**Txnl1 – Thioredoxin-like protein 1, Rattus norvegicus**

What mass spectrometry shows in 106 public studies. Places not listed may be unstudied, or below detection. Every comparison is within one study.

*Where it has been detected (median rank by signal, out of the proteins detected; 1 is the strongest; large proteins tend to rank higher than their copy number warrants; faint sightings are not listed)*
- PC12 cells | #160 of 3600 (3 studies, 130 to 200)
- cultured neuronal cells | #280 of 6300 (1 study)
- INS-1 832/13 cells | #220 of 3200 (1 study)
- thymus | #280 of 3800 (1 study)
- INS-1 cells | #330 of 5000 (1 study)
- submandibular gland | #320 of 4700 (1 study)
- astrocytes | #360 of 3700 (1 study)
- medial amygdala | #430 of 4500 (1 study)
- heart primordium | #570 of 7200 (1 study)
- primitive heart tube | #600 of 7100 (1 study)
- INS-1E cells | #580 of 6300 (2 studies, 280 to 880)
- right atrium | #560 of 5700 (1 study)
- visual cortex | #330 of 1900 (1 study)
- cardiomyocytes | #450 of 3500 (4 studies, 390 to 590)
- trigeminal ganglion | #540 of 4800 (1 study)
- left atrium | #590 of 5600 (1 study)
- spinal cord | #580 of 5500 (4 studies, 430 to 1700)
- cardiac fibroblasts | #460 of 2800 (1 study)
- cerebral cortex | #550 of 3900 (1 study)
- atrial cardiomyocytes | #580 of 4400 (1 study)
- frontal cortex | #680 of 5800 (2 studies, 320 to 1000)
- oligodendrocyte precursor cells | #550 of 3400 (1 study)
- ovary | #520 of 2400 (1 study)
- bone marrow mesenchymal stromal cells | #910 of 7300 (1 study)
- NR8383 cells | #660 of 3700 (2 studies, 560 to 760)
- neurointermediate lobe of pituitary | #940 of 7400 (2 studies, 820 to 1100)
- hippocampus | #710 of 4200 (10 studies, middle half 580 to 930)
- left ventricle | #820 of 5400 (1 study)
- retina | #300 of 690 (1 study)
- lung | #820 of 5100 (3 studies, 560 to 1300)
- brain | #630 of 3000 (8 studies, middle half 560 to 830)
- kidney tubules | #920 of 5900 (1 study)
- kidney | #780 of 4000 (6 studies, 600 to 1500)
- muscle | #480 of 1400 (1 study)
- spleen | #650 of 2600 (1 study)
- liver | #730 of 3300 (13 studies, middle half 700 to 850)
- right ventricle | #720 of 3200 (2 studies, 630 to 800)
- RCS cells | #750 of 3400 (1 study)
- C6 cells | #480 of 1300 (1 study)
- glomerulus | #1000 of 6200 (1 study)
- cerebrospinal fluid | #420 of 990 (1 study)
- heart left ventricle | #800 of 3300 (4 studies, 630 to 960)
- heart ventricle | #640 of 2100 (1 study)
- testis | #770 of 3000 (4 studies, 580 to 1100)
- neocortex | #800 of 3300 (1 study)
- Sertoli cells | #960 of 4400 (1 study)
- colon | #660 of 1800 (1 study)
- skeletal muscle | #810 of 2600 (2 studies, 590 to 1000)
- primary hepatocytes | #740 of 2200 (1 study)
- nucleus accumbens | #1200 of 5900 (2 studies, 1100 to 1400)
- heart | #740 of 2100 (11 studies, middle half 670 to 1100)
- cochlea | #740 of 2000 (1 study)
- cardiomyocyte-neuron co-culture | #830 of 2500 (1 study)
- cortical neurons | #970 of 3300 (2 studies, 720 to 1200)
- prostate | #1100 of 3900 (1 study)
- cerebellar white matter | #1200 of 4900 (1 study)
- medial prefrontal cortex | #1200 of 4500 (1 study)
- spinal dorsal horn | #750 of 1700 (1 study)
- plantaris muscle | #650 of 1100 (1 study)
- spermatids | #1300 of 4200 (1 study)
- NR8383 macrophages | #720 of 1300 (1 study)
- spermatocytes | #1300 of 4300 (1 study)
- urine | #900 of 1900 (1 study)
- cerebellum molecular layer | #1500 of 5100 (1 study)
- lateral septum | #1300 of 3800 (1 study)
- R28 cells | #2000 of 4200 (1 study)

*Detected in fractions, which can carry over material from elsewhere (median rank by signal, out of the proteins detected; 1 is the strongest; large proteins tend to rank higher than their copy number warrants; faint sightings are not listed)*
- INS-1E cells, cytoplasm | #110 of 6800 (1 study)
- PC12 cells, culture medium | #160 of 1600 (2 studies, 140 to 180)
- cultured neuronal cells, culture medium | #320 of 2900 (1 study)
- prefrontal cortex, cytosol | #340 of 1200 (2 studies, 330 to 340)
- juxtamedullary renal cortex, depleted of abundant proteins | #400 of 1500 (1 study)
- outer renal cortex, depleted of abundant proteins | #420 of 1500 (1 study)
- hippocampus, synaptoneurosomes | #760 of 3800 (1 study)
- frontal cortex, synaptosomes | #1300 of 6700 (1 study)
- INS-1E cells, membranes | #1500 of 9300 (1 study)
- L6 myoblasts, membranes | #1800 of 6200 (1 study)

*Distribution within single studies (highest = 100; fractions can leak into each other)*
- fractions of INS-1E cells: cytoplasm 100, whole 33, membranes 5, nucleus 2

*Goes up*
- 3 days of differentiation vs undifferentiated myoblasts [membrane-enriched fraction of rat L6 myoblast cell line differentiated into myotubes]: 1.4x (n=3)
- 7-day myotubes vs undifferentiated myoblasts [membrane-enriched fraction of rat L6 myoblast cell line differentiated into myotubes]: 1.6x (n=3)

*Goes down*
- angiotumoroid (tumor cells plus microvascular fragments) vs tumor cell spheroid [angiotumoroids of primary rat breast tumor cells co-cultured with adipose-derived microvascular fragments in low-attachment culture vs spheroids of primary rat breast tumor cells grown in low-attachment culture]: 1.6x (n=4)

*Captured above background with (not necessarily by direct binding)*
- AKAP2 immunoprecipitation vs control IgG [anti-AKAP2 immunoprecipitations from primary rat cardiac fibroblasts]: 2.2x (n=3)

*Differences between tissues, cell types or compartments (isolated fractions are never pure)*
- cytoplasm vs total lysate [Rattus norvegicus INS-1E cells]: 2.2x higher (n=3)
- membrane fraction vs total lysate [Rattus norvegicus INS-1E cells]: 8.6x lower (n=3)
- nucleus vs total lysate [Rattus norvegicus INS-1E cells]: 22x lower (n=3)